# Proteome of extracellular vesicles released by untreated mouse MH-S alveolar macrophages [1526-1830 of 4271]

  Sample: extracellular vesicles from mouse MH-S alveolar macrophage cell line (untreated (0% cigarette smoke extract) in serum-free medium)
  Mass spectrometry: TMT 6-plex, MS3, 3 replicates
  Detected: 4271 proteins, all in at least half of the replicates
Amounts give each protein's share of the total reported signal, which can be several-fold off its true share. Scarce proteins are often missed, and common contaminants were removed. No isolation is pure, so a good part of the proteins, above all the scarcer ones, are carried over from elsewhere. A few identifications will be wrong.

Gene name	Protein id	Protein name	Amount (%)	Usual location
Ilf3	A0A1L1STE4	Interleukin enhancer-binding factor 3	0.014	
Tiprl	Q8BH58	TIP41-like protein	0.014	cytoplasm
Srp54c	E9PXC0	Signal recognition particle 54 kDa protein	0.014	
Pfdn6	Q03958	Prefoldin subunit 6	0.014	
Vps11	Q91W86	Vacuolar protein sorting-associated protein 11 homolog	0.014	late endosome membrane and lysosome
Fkbp2	P45878	Peptidyl-prolyl cis-trans isomerase FKBP2	0.014	endoplasmic reticulum
Capn5	Q3TPL4	Uncharacterized protein	0.014	
Oas2	E9Q9A9	2'-5'-oligoadenylate synthase 2	0.014	cytoplasm and perinuclear region
Znf706	Q9D115	Zinc finger protein 706	0.014	cytoplasm and nucleus
Mmp12	P34960	Macrophage metalloelastase	0.014	secreted and extracellular space
Rtn4	Q99P72	Reticulon-4	0.014	endoplasmic reticulum and cell membrane
Prdx4	O08807	Peroxiredoxin-4	0.014	cytoplasm and endoplasmic reticulum
Man2b1	Q3TBM1	Alpha-mannosidase	0.014	
Tma7-ps	Q14A47	Coiled-coil domain containing 72	0.014	
Cttnbp2nl	Q99LJ0	CTTNBP2 N-terminal-like protein	0.014	cell projection and lamellipodium
Arsb	A0A0R4J138	Arylsulfatase B	0.014	
Sdf2l1	Q9ESP1	Stromal cell-derived factor 2-like protein 1	0.014	endoplasmic reticulum
Echs1	Q8BH95	Enoyl-CoA hydratase, mitochondrial	0.014	mitochondrion
Pes1	Q9EQ61	Pescadillo homolog	0.014	nucleus and nucleolus
Kif15	Q6P9L6	Kinesin-like protein KIF15	0.014	cytoplasm and cytoskeleton
Tjp2	A0A3B2WBH9	Tight junction protein ZO-2	0.014	
Znf207	Q9JMD0	BUB3-interacting and GLEBS motif-containing protein ZNF207	0.014	nucleus and chromosome
Ugdh	Q3TS38	UDP-glucose 6-dehydrogenase	0.014	
Cryz	P47199	Quinone oxidoreductase	0.014	cytoplasm
Pak1ip1	Q9DCE5	p21-activated protein kinase-interacting protein 1	0.014	nucleus and nucleolus
Srp68	Q8BMA6	Signal recognition particle subunit SRP68	0.014	cytoplasm and nucleus
Exosc8	Q546F8	CBP-interacting protein 3	0.014	
Ube2o	Q6ZPJ3	(E3-independent) E2 ubiquitin-conjugating enzyme UBE2O	0.014	cytoplasm and nucleus
Rap1a	C5H0E9	Rap1A-retro2	0.014	
Fcho2	Q3UQN2	F-BAR domain only protein 2	0.014	membrane and clathrin-coated pit
Ankhd1	E9Q1M6	Ankyrin repeat and KH domain-containing 1	0.014	
Pip5k1a	F8WI18	Phosphatidylinositol 4-phosphate 5-kinase type-1 alpha	0.014	
Cpe	Q00493	Carboxypeptidase E	0.014	cytoplasmic vesicle and secretory vesicle
Galm	Q8K157	Galactose mutarotase	0.014	cytoplasm
Sod2	P09671	Superoxide dismutase [Mn], mitochondrial	0.014	mitochondrion
Dpp9	Q8BVG4	Dipeptidyl peptidase 9	0.014	cytoplasm and cytosol
Cdca3	Q99M54	Cell division cycle-associated protein 3	0.014	cytoplasm and cytosol
Hypk	Q9CR41	Huntingtin-interacting protein K	0.014	nucleus and cytoplasm
Atxn2	E9QM77	Ataxin-2	0.014	
Exoc5	Q3TPX4	Exocyst complex component 5	0.014	cytoplasm and midbody
Pgm3	Q3TFH8	Phosphoacetylglucosamine mutase	0.014	
Wdr26	A0A494BB75	WD repeat-containing protein 26	0.014	
Toe1	Q9D2E2	Target of EGR1 protein 1	0.014	nucleus and nucleolus
Tm9sf3	Q9ET30	Transmembrane 9 superfamily member 3	0.013	membrane
Stx7	Q9DCE1	Uncharacterized protein	0.013	
Npc1	O35604	NPC intracellular cholesterol transporter 1	0.013	late endosome membrane and lysosome
Lypla2	Q9WTL7	Acyl-protein thioesterase 2	0.013	cytoplasm
Celf1	P28659	CUGBP Elav-like family member 1	0.013	nucleus and cytoplasm
Gtf2b	Q3ULN2	General transcription factor IIB	0.013	
Ero1a	Q8R180	ERO1-like protein alpha	0.013	endoplasmic reticulum and Golgi
Mbnl1	A0A0A6YWB0	Muscleblind-like protein 1	0.013	
Lpxn	Q8R355	Lpxn protein	0.013	
Papola	Q3V141	Uncharacterized protein	0.013	
Cwc15	Q9JHS9	Spliceosome-associated protein CWC15 homolog	0.013	nucleus
Pik3r1	P26450	Phosphatidylinositol 3-kinase regulatory subunit alpha	0.013	
Znrd2	P56873	Protein ZNRD2	0.013	cytoplasm
Mapt	A0A0A0MQC7	Microtubule-associated protein	0.013	
Ltv1	Q6NSQ7	Protein LTV1 homolog	0.013	
Ccdc93	Q7TQK5	Coiled-coil domain-containing protein 93	0.013	early endosome
Mydgf	Q9CPT4	Myeloid-derived growth factor	0.013	secreted and endoplasmic reticulum
Plau	Q0VBA8	Plasminogen activator, urokinase	0.013	
Mapk3	Q63844	Mitogen-activated protein kinase 3	0.013	cytoplasm and nucleus
Erlin2	Q8BFZ9	Erlin-2	0.013	endoplasmic reticulum
Pabpc4	Q99LF8	Polyadenylate-binding protein	0.013	
Luc7l	Q9CYI4	Putative RNA-binding protein Luc7-like 1	0.013	
Twf1	Q91YR1	Twinfilin-1	0.013	cytoplasm and cytoskeleton
Tra2b	P62996	Transformer-2 protein homolog beta	0.013	nucleus
Ifit1	Q3UNG3	Uncharacterized protein	0.013	
Stx12	Q3TDG9	Uncharacterized protein	0.013	
Pfdn2	O70591	Prefoldin subunit 2	0.013	nucleus and cytoplasm
Stag2	O35638	Cohesin subunit SA-2	0.013	nucleus and chromosome
Sbf1	Q6ZPE2	Myotubularin-related protein 5	0.013	cytoplasm and perinuclear region
Snf8	Q9CZ28	Vacuolar-sorting protein SNF8	0.013	cytoplasm and endosome membrane
Eng	Q63961	Endoglin	0.013	cell membrane
Aspscr1	Q8VBT9	Tether containing UBX domain for GLUT4	0.013	endomembrane system and endoplasmic reticulum
Kpna3	O35344	Importin subunit alpha-4	0.013	cytoplasm and nucleus
Acsl5	Q3UC67	Acyl-CoA synthetase long-chain family member 5, isoform CRA_b	0.013	
Arpc4	P59999	Actin-related protein 2/3 complex subunit 4	0.013	cytoplasm and cytoskeleton
Hpcal1	P62748	Hippocalcin-like protein 1	0.013	membrane
Strn3	B2RQS1	Striatin-3	0.013	
Ugt1a7	Q6ZQM8	UDP-glucuronosyltransferase 1A7	0.013	endoplasmic reticulum
Gapvd1	Q6PAR5	GTPase-activating protein and VPS9 domain-containing protein 1	0.013	membrane and endosome
Slc16a3	Q3TMA0	Uncharacterized protein	0.013	
Nvl	Q9DBY8	Nuclear valosin-containing protein-like	0.013	nucleus and nucleolus
Tns1	A0A087WQ94	Tensin 1	0.013	
Tmed10	Q9D1D4	Transmembrane emp24 domain-containing protein 10	0.013	endoplasmic reticulum and Golgi
Hectd1	Q69ZR2	E3 ubiquitin-protein ligase HECTD1	0.013	
H3-3a	P84244	Histone H3.3	0.013	nucleus and chromosome
Gphn	A0JNY3	Molybdopterin molybdenumtransferase	0.013	
Fis1	G3X9U9	Mitochondrial fission 1 protein	0.013	
Rab8a	Q0PD50	RAB8A, member RAS oncogene family, isoform CRA_a	0.013	
Gm20441	G3UYJ7	Predicted gene 20441	0.013	
Arhgap25	Q8BYW1	Rho GTPase-activating protein 25	0.013	
Prmt3	Q922H1	Protein arginine N-methyltransferase 3	0.013	cytoplasm and cytosol
Pnkp	Q9JLV6	Bifunctional polynucleotide phosphatase/kinase	0.013	nucleus
Mov10	Q3TFC0	Uncharacterized protein	0.013	
Vps13a	Q5H8C4	Intermembrane lipid transfer protein VPS13A	0.013	mitochondrion and endoplasmic reticulum
Fam98a	Q3TJZ6	Protein FAM98A	0.013	
Xpo7	A0A2I3BQV5	Exportin-7	0.013	
Tmsb4x	Q6ZWX2	Thymosin beta	0.013	
Eno2	Q545V3	Enolase 2, gamma neuronal, isoform CRA_a	0.013	
Gclc	P97494	Glutamate--cysteine ligase catalytic subunit	0.013	
Ogt	Q8CGY8	UDP-N-acetylglucosamine--peptide N-acetylglucosaminyltransferase 110 kDa subunit	0.013	cytoplasm and nucleus
Mindy1	Q76LS9	Ubiquitin carboxyl-terminal hydrolase MINDY-1	0.013	
Fkbp8	O35465	Peptidyl-prolyl cis-trans isomerase FKBP8	0.013	mitochondrion
Vps45	P97390	Vacuolar protein sorting-associated protein 45	0.013	Golgi and endosome membrane
Trappc11	B2RXC1	Trafficking protein particle complex subunit 11	0.013	Golgi
Ube2c	Q9D1C1	Ubiquitin-conjugating enzyme E2 C	0.013	
Rp2	Q9EPK2	Protein XRP2	0.013	cell membrane and cell projection
Fkbp1a	P26883	Peptidyl-prolyl cis-trans isomerase FKBP1A	0.013	cytoplasm and cytosol
Klc2	D3YXZ3	Kinesin light chain 2	0.013	
Pdlim5	Q8CI51	PDZ and LIM domain protein 5	0.013	postsynaptic density and presynapse
Nadk	P58058	NAD kinase	0.013	
Rhoc	Q62159	Rho-related GTP-binding protein RhoC	0.013	cell membrane and cleavage furrow
Znf330	Q922H9	Zinc finger protein 330	0.013	nucleus and nucleolus
Lztfl1	A0A1L1SSX7	Leucine zipper transcription factor-like protein 1	0.013	
Ube2q1	Q7TSS2	Ubiquitin-conjugating enzyme E2 Q1	0.013	nucleus and cell projection
Aldh18a1	Q9Z110	Delta-1-pyrroline-5-carboxylate synthase	0.013	mitochondrion
Dlg1	Q3UP61	Uncharacterized protein	0.013	
Rabggta	Q9JHK4	Geranylgeranyl transferase type-2 subunit alpha	0.013	
Mat2b	Q99LB6	Methionine adenosyltransferase 2 subunit beta	0.013	
Pafah1b2	Q61206	Platelet-activating factor acetylhydrolase IB subunit alpha2	0.013	cytoplasm
Calu	Q3TUF3	Calumenin, isoform CRA_a	0.013	
Mavs	Q8VCF0	Mitochondrial antiviral-signaling protein	0.013	mitochondrion and peroxisome
H1-4	P43274	Histone H1.4	0.013	nucleus and chromosome
Ppp1r10	Q80W00	Serine/threonine-protein phosphatase 1 regulatory subunit 10	0.013	nucleus and chromosome
AI607873	A0A1Z3MHY2	PyhinA	0.013	
Itga3	Q62470	Integrin alpha-3	0.013	cell membrane and cell projection
Tspan31	Q9CQ88	Tetraspanin-31	0.013	membrane
Trap1	Q922R9	Trap1 protein	0.012	
Nub1	Q3UYM1	RIKEN cDNA 6330412F12, isoform CRA_e	0.012	
Timm8a1	Q9WVA2	Mitochondrial import inner membrane translocase subunit Tim8 A	0.012	mitochondrion
Tm9sf4	Q8BH24	Transmembrane 9 superfamily member 4	0.012	membrane and Golgi
Lipa	Q6PDR1	Lipase	0.012	
Wdr33	Q8K4P0	pre-mRNA 3' end processing protein WDR33	0.012	nucleus
Trmt1	Q3TX08	tRNA (guanine(26)-N(2))-dimethyltransferase	0.012	mitochondrion and nucleus
Lzic	Q8K3C3	Protein LZIC	0.012	
Txndc5	E9PXX7	Thioredoxin domain-containing protein 5	0.012	
Pcyt1a	P49586	Choline-phosphate cytidylyltransferase A	0.012	cytoplasm and cytosol
Aldh1l1	Q8CIF2	10-formyltetrahydrofolate dehydrogenase	0.012	
Rbm26	Q6NZN0	RNA-binding protein 26	0.012	
Srsf11	F6RDI8	Serine/arginine-rich-splicing factor 11	0.012	
Polr2e	Q3V214	MCG13422, isoform CRA_a	0.012	
Abcg2	A0A0R4J0B6	ATP-binding cassette sub-family G member 2	0.012	
Ldlr	Q8VCT0	Low density lipoprotein receptor	0.012	
Ccar1	Q8CH18	Cell division cycle and apoptosis regulator protein 1	0.012	cytoplasm and perinuclear region
Armc6	Q8BNU0	Armadillo repeat-containing protein 6	0.012	
Ddx47	A0A0N4SVT1	Probable ATP-dependent RNA helicase DDX47	0.012	
Surf6	Q3V1X4	Surfeit gene 6, isoform CRA_a	0.012	
Ubap2	Q91VX2	Ubiquitin-associated protein 2	0.012	nucleus and chromosome
Ehbp1l1	Q99MS7	EH domain-binding protein 1-like protein 1	0.012	endosome and recycling endosome
Cops8	Q8VBV7	COP9 signalosome complex subunit 8	0.012	cytoplasm and nucleus
Psmg2	Q9EST4	Proteasome assembly chaperone 2	0.012	nucleus
Swap70	Q6A028	Switch-associated protein 70	0.012	cytoplasm and cell membrane
Nudt21	Q9CQF3	Cleavage and polyadenylation specificity factor subunit 5	0.012	nucleus and cytoplasm
Adcy9	P51830	Adenylate cyclase type 9	0.012	cell membrane
Csnk2b	P67871	Casein kinase II subunit beta	0.012	nucleus
Eml3	Q8VC03	Echinoderm microtubule-associated protein-like 3	0.012	cytoplasm and cytoskeleton
Erc1	F8VPM7	ELKS/Rab6-interacting/CAST family member 1	0.012	
Map7d1	A2AJI0	MAP7 domain-containing protein 1	0.012	cytoplasm and cytoskeleton
Msto1	Q2YDW2	Protein misato homolog 1	0.012	mitochondrion and cytoplasm
Ddx39b	Q9Z1N5	Spliceosome RNA helicase Ddx39b	0.012	nucleus and cytoplasm
Ahcyl2	Q68FL4	Putative adenosylhomocysteinase 3	0.012	cytoplasm and microsome
Tsr1	Q5SWD9	Pre-rRNA-processing protein TSR1 homolog	0.012	nucleus and nucleolus
Metap2	O08663	Methionine aminopeptidase 2	0.012	cytoplasm
Ufc1	Q9CR09	Ubiquitin-fold modifier-conjugating enzyme 1	0.012	
Nisch	Q80TM9	Nischarin	0.012	cell membrane and cytoplasm
Rab5b	B2RPS1	RAB5B, member RAS oncogene family	0.012	
Slco4a1	Q8K078	Solute carrier organic anion transporter family member 4A1	0.012	cell membrane
Lsm12	Q9D0R8	Protein LSM12	0.012	cytoplasm
Nop58	Q6DFW4	Nucleolar protein 58	0.012	nucleus and nucleolus
Lcmt1	A0A0U1RNF2	Leucine carboxyl methyltransferase 1	0.012	
Eif2b4	Q61749	Translation initiation factor eIF2B subunit delta	0.012	cytoplasm and cytosol
Ap1m1	P35585	AP-1 complex subunit mu-1	0.012	Golgi and cytoplasmic vesicle
Amdhd2	F7CUP3	N-acetylglucosamine-6-phosphate deacetylase	0.012	
Akr1e2	Q9DCT1	1,5-anhydro-D-fructose reductase	0.012	cytoplasm
Snx18	Q8C788	Sorting nexin	0.012	
Pi4k2a	Q2TBE6	Phosphatidylinositol 4-kinase type 2-alpha	0.012	Golgi and membrane raft
Slc9a1	Q80X31	Sodium/hydrogen exchanger	0.012	
Asah1	Q78P93	Acid ceramidase	0.012	
Cpne8	Q9DC53	Copine-8	0.012	
Eps15	H3BK65	Epidermal growth factor receptor substrate 15	0.012	
Slc1a4	O35874	Neutral amino acid transporter A	0.012	membrane and melanosome
Rtf2	Q99K95	Replication termination factor 2	0.012	chromosome
Tp53	P02340	Cellular tumor antigen p53	0.012	cytoplasm and nucleus
Ctss	Q8BSZ5	Cathepsin S	0.012	
Cryzl1	Q921W4	Quinone oxidoreductase-like protein 1	0.012	early endosome
Aldh3b1	Q3TX25	Aldehyde dehydrogenase	0.012	
Phf5a	P83870	PHD finger-like domain-containing protein 5A	0.012	nucleus
Nubp1	Q9R060	Cytosolic Fe-S cluster assembly factor NUBP1	0.012	cytoplasm and nucleus
Efr3a	A0A1D5RLL3	Protein EFR3 homolog A	0.012	
Galk2	Q8BUU7	N-acetylgalactosamine kinase	0.012	
Golgb1	B2RWW2	Golgb1 protein	0.012	
Dnajc9	Q91WN1	DnaJ homolog subfamily C member 9	0.012	nucleus and cytoplasm
Hells	Q60848	Lymphocyte-specific helicase	0.012	nucleus
Rabgap1	A2AWA9	Rab GTPase-activating protein 1	0.012	cytoplasm and cytosol
Rap1gds1	E9Q912	Rap1 GTPase-GDP dissociation stimulator 1	0.012	cytoplasm and cytosol
Adam17	B2RRI4	Adam17 protein	0.012	
Golph3	Q9CRA5	Golgi phosphoprotein 3	0.012	Golgi and mitochondrion
Ncbp2	Q9CQ49	Nuclear cap-binding protein subunit 2	0.012	nucleus and cytoplasm
Ppp1r8	Q8R3G1	Nuclear inhibitor of protein phosphatase 1	0.012	nucleus
Clint1	Q5SUH7	Clathrin interactor 1	0.012	
Cmas	A0A0R4J0B4	Cytidine monophospho-N-acetylneuraminic acid synthetase	0.012	
Acbd3	Q8BMP6	Golgi resident protein GCP60	0.012	Golgi and mitochondrion
Hmgn1	P18608	Non-histone chromosomal protein HMG-14	0.012	nucleus and cytoplasm
Wdr43	Q6ZQL4	WD repeat-containing protein 43	0.012	nucleus and nucleolus
Srrm1	E9PUK6	Serine/arginine repetitive matrix protein 1	0.012	
Mob4	Q6PEB6	MOB-like protein phocein	0.012	cytoplasm and perinuclear region
Gmppb	Q8BTZ7	Mannose-1-phosphate guanylyltransferase catalytic subunit beta	0.012	cytoplasm
Hook3	Q8BUK6	Protein Hook homolog 3	0.012	cytoplasm and cytoskeleton
Skic3	F8VPK0	Superkiller complex protein 3	0.012	cytoplasm and nucleus
Nif3l1	Q9EQ80	NIF3-like protein 1	0.012	cytoplasm and nucleus
Apmap	Q9D7N9	Adipocyte plasma membrane-associated protein	0.012	membrane
Hfe	Q8C2A6	Uncharacterized protein	0.012	
Cd28	P31041	T-cell-specific surface glycoprotein CD28	0.012	cell membrane
Hadha	Q8BMS1	Trifunctional enzyme subunit alpha, mitochondrial	0.012	mitochondrion
Get4	Q9D1H7	Golgi to ER traffic protein 4 homolog	0.012	cytoplasm and cytosol
Ncf2	Q1PCS1	Neutrophil cytosolic factor 2	0.012	
Ddost	O54734	Dolichyl-diphosphooligosaccharide--protein glycosyltransferase 48 kDa subunit	0.012	endoplasmic reticulum
Alyref	O08583	THO complex subunit 4	0.011	nucleus and cytoplasm
Top1	Q04750	DNA topoisomerase 1	0.011	nucleus and nucleolus
Idh3b	Q91VA7	Isocitrate dehydrogenase	0.011	
Eps8	Q3U2Z5	Uncharacterized protein	0.011	
Nmral1	D3YU12	NmrA-like family domain-containing protein 1	0.011	
Pvr	Q8K094	Poliovirus receptor	0.011	
Lrrc40	A0A0R4J0W6	Leucine rich repeat containing 40, isoform CRA_a	0.011	
Csk	P41241	Tyrosine-protein kinase CSK	0.011	cytoplasm and cell membrane
Dynlrb1	A2AVR9	Dynein light chain roadblock	0.011	
Tnpo3	Q6P2B1	Transportin-3	0.011	nucleus and cytoplasm
Bag2	Q91YN9	BAG family molecular chaperone regulator 2	0.011	
Sh3glb2	A2AWI7	Endophilin-B2	0.011	
Stt3a	Q3TUR1	Uncharacterized protein	0.011	
Rad51ap1	A0A0R4J1G4	RAD51-associated protein 1	0.011	
Rheb	Q921J2	GTP-binding protein Rheb	0.011	endomembrane system and lysosome
Cnot3	Q8K0V4	CCR4-NOT transcription complex subunit 3	0.011	nucleus and cytoplasm
Pdcd11	Q6NS46	Protein RRP5 homolog	0.011	nucleus and nucleolus
Prps2	Q9CS42	Ribose-phosphate pyrophosphokinase 2	0.011	
Pals2	Q9JLB0	Protein PALS2	0.011	membrane
Armc10	Q9D0L7	Armadillo repeat-containing protein 10	0.011	endoplasmic reticulum and mitochondrion
Hdhd2	Q3UGR5	Haloacid dehalogenase-like hydrolase domain-containing protein 2	0.011	
Plxna2	P70207	Plexin-A2	0.011	cell membrane
Map2k3	Q3UDI2	Uncharacterized protein	0.011	
Tnfaip8	D3Z325	Tumor necrosis factor alpha-induced protein 8	0.011	
Rcn2	Q3TE95	Uncharacterized protein	0.011	
U2surp	Q6NV83	U2 snRNP-associated SURP motif-containing protein	0.011	nucleus
H1f0	Q3U4Y0	Histone H1.0	0.011	
Abraxas2	Q3TCJ1	BRISC complex subunit Abraxas 2	0.011	cytoplasm and nucleus
Brk1	Q91VR8	Protein BRICK1	0.011	cytoplasm and cytoskeleton
Mtor	Q9JLN9	Serine/threonine-protein kinase mTOR	0.011	lysosome and endoplasmic reticulum
Denr	Q9CQJ6	Density-regulated protein	0.011	cytoplasm
Arfgap1	Q3TGS9	ADP-ribosylation factor GTPase-activating protein 1	0.011	
Ctr9	Q05DK2	Ctr9 protein	0.011	
Prex1	B9EKR4	Phosphatidylinositol-3,4, 5-trisphosphate-dependent Rac exchange factor 1	0.011	
Crkl	P47941	Crk-like protein	0.011	
Nit1	Q8VDK1	Deaminated glutathione amidase	0.011	mitochondrion and cytoplasm
Pacs1	Q8K212	Phosphofurin acidic cluster sorting protein 1	0.011	Golgi
Thoc1	Q8R3N6	THO complex subunit 1	0.011	nucleus and nucleoplasm
Ctsk	Q545T0	Cathepsin K, isoform CRA_a	0.011	
Edc3	Q8K2D3	Enhancer of mRNA-decapping protein 3	0.011	cytoplasm and p-body
Pdcd6	P12815	Programmed cell death protein 6	0.011	endoplasmic reticulum and cytoplasmic vesicle
Slc4a1ap	E9PX68	Solute carrier family 4 (anion exchanger), member 1, adaptor protein	0.011	
Lpp	Q8BFW7	Lipoma-preferred partner homolog	0.011	nucleus and cytoplasm
Metap1	Q8BP48	Methionine aminopeptidase 1	0.011	cytoplasm
Naglu	O88325	Alpha-N-acetylglucosaminidase	0.011	
Rbm25	B2RY56	RNA-binding protein 25	0.011	nucleus and cytoplasm
Dnajc5	A2AUE1	DnaJ homolog subfamily C member 5	0.011	
Afdn	E9Q852	Afadin	0.011	
Map3k20	Q9ESL4	Mitogen-activated protein kinase kinase kinase 20	0.011	cytoplasm and nucleus
Stk10	A1A553	Serine/threonine kinase 10	0.011	
Ddx18	Q8K363	ATP-dependent RNA helicase DDX18	0.011	nucleus and nucleolus
Gnl3	Q8CI11	Guanine nucleotide-binding protein-like 3	0.011	nucleus and nucleolus
Magohb	Q9CQL1	Protein mago nashi homolog 2	0.011	nucleus
Hspa4l	P48722	Heat shock 70 kDa protein 4L	0.011	cytoplasm and nucleus
Srsf7	A0A3Q4L393	Serine/arginine-rich-splicing factor 7	0.011	
Nek9	Q69Z43	MKIAA1995 protein	0.011	
Was	P70315	Actin nucleation-promoting factor WAS	0.011	cytoplasm and cytoskeleton
Itgax	Q3U1P9	Uncharacterized protein	0.011	
Prkag1	O54950	5'-AMP-activated protein kinase subunit gamma-1	0.011	
Btaf1	A0ZVB6	TBP-associated factor 170	0.011	
Usp39	Q3TIX9	Ubiquitin carboxyl-terminal hydrolase 39	0.011	nucleus
Lman1	Q9D0F3	Protein ERGIC-53	0.011	endoplasmic reticulum and Golgi
Eepd1	Q3TGW2	Endonuclease/exonuclease/phosphatase family domain-containing protein 1	0.011	
Cstf2	B3V097	BetaCstF-64 variant 3	0.011	
Cdkn2c	Q3U054	Uncharacterized protein	0.011	
Exoc3	Q6KAR6	Exocyst complex component 3	0.011	cytoplasm and perinuclear region
Itch	Q8C863	E3 ubiquitin-protein ligase Itchy	0.011	cell membrane and cytoplasm
Dhx30	A0A0G2JGL8	ATP-dependent RNA helicase DHX30	0.011	
Rbbp5	A0A0R4J2B6	Retinoblastoma-binding protein 5	0.011	
Abhd12	Q99LR1	Lysophosphatidylserine lipase ABHD12	0.011	endoplasmic reticulum and mitochondrion
Wdr77	Q99J09	Methylosome protein WDR77	0.011	nucleus and cytoplasm
Arglu1	Q3UL36	Arginine and glutamate-rich protein 1	0.011	nucleus and chromosome
Ptges2	Q8BWM0	Prostaglandin E synthase 2	0.011	Golgi and nucleus
Gga1	Q8R0H9	ADP-ribosylation factor-binding protein GGA1	0.011	Golgi and endosome membrane
Myo1f	Q8CG29	Myosin IF	0.011	
Gsk3b	E9QAQ5	Glycogen synthase kinase-3 beta	0.011	
Itgb5	G5E8F8	Integrin beta	0.011	
Chaf1b	Q9D0N7	Chromatin assembly factor 1 subunit B	0.011	nucleus and cytoplasm
Ints12	Q9D168	Integrator complex subunit 12	0.011	nucleus
Copz1	P61924	Coatomer subunit zeta-1	0.011	cytoplasm and Golgi
Steap3	A0A0R4J1G9	Metalloreductase STEAP3	0.011	
Dhx29	Q6PGC1	ATP-dependent RNA helicase DHX29	0.011	cytoplasm
Pcmt1	E0CYV0	Protein-L-isoaspartate O-methyltransferase	0.011	
Csf2rb2	Q3U1W0	Uncharacterized protein	0.011	
Carnmt1	Q80UY1	Carnosine N-methyltransferase	0.011	cytoplasm and cytosol
Sh3bp1	A2A5V2	SH3 domain-binding protein 1	0.011	